Title: Rattus norvegicus Trafficking protein particle complex subunit 11 (Trappc11)

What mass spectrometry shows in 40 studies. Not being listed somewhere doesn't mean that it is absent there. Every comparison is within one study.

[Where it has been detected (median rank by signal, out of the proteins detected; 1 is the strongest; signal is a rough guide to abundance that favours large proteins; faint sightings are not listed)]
  spermatocytes: rank 970 of 4300 (1 study)
  spermatids: rank 1100 of 4200 (1 study)
  neurointermediate lobe of pituitary: rank 1700 of 7400 (2 studies, 1500 to 1900)
  frontal cortex: rank 1800 of 5800 (2 studies, 1000 to 2500)
  biotube graft: rank 1000 of 1600 (1 study)
  Sertoli cells: rank 1700 of 4400 (1 study)
  hippocampus: rank 2400 of 6800 (4 studies, 1900 to 3900)
  kidney: rank 2600 of 7600 (2 studies, 2600 to 2700)
  spinal cord: rank 2600 of 6700 (2 studies, 1700 to 3500)
  NR8383 cells: rank 2500 of 6000 (1 study)
  cultured neuronal cells: rank 2600 of 6300 (1 study)
  cerebellum molecular layer: rank 2400 of 5100 (1 study)
  PC12 cells: rank 2200 of 3900 (1 study)
  cerebellar white matter: rank 2500 of 4900 (1 study)
  RCS cells: rank 2100 of 3400 (1 study)
  liver: rank 2300 of 4100 (4 studies, 830 to 3500)
  R28 cells: rank 2400 of 4200 (1 study)
  nucleus accumbens: rank 2900 of 5900 (2 studies, 2300 to 3600)
  INS-1E cells: rank 3900 of 10000 (1 study)
  right atrium: rank 3000 of 5700 (1 study)
  prostate: rank 2500 of 3900 (1 study)
  left atrium: rank 3000 of 5600 (1 study)
  lung: rank 3500 of 7600 (2 studies)
  astrocytes: rank 2500 of 3700 (1 study)
  testis: rank 3100 of 5600 (1 study)
  heart: rank 3300 of 6500 (2 studies, 2500 to 4200)
  heart primordium: rank 3600 of 7200 (1 study)
  primitive heart tube: rank 3600 of 7100 (1 study)
  left ventricle: rank 3200 of 5400 (1 study)
  right ventricle: rank 3300 of 5300 (1 study)
  medial amygdala: rank 3100 of 4500 (1 study)
  trigeminal ganglion: rank 3300 of 4800 (1 study)
  glomerulus: rank 4100 of 6200 (1 study)
  kidney tubules: rank 4100 of 5900 (1 study)
  bone marrow mesenchymal stromal cells: rank 4800 of 7300 (1 study)

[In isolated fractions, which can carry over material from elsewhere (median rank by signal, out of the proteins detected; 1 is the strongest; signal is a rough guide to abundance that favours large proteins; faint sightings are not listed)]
  brain, synaptic vesicles: rank 280 of 3200 (1 study)
  frontal cortex, synaptosomes: rank 1200 of 6700 (1 study)
  INS-1E cells, cytoplasm: rank 2000 of 6800 (1 study)

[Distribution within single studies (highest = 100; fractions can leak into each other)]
  fractions of INS-1E cells: cytoplasm 100, whole 40, membranes 32, nucleus 8

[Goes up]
  3 days of differentiation vs undifferentiated myoblasts, in membrane-enriched fraction of rat L6 myoblast cell line differentiated into myotubes: 1.3× (n=3)

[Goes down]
  Torin1 vs untreated, wild type, in rat RCS chondrosarcoma cells: 1.6× (n=4)

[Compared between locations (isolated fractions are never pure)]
  synaptic vesicle fraction vs synaptosome fraction, in Rattus norvegicus brain: 14× higher (n=3)
  cytoplasm vs total lysate, in Rattus norvegicus INS-1E cells: 2× higher (n=3)
  nucleus vs total lysate, in Rattus norvegicus INS-1E cells: 5× lower (n=3)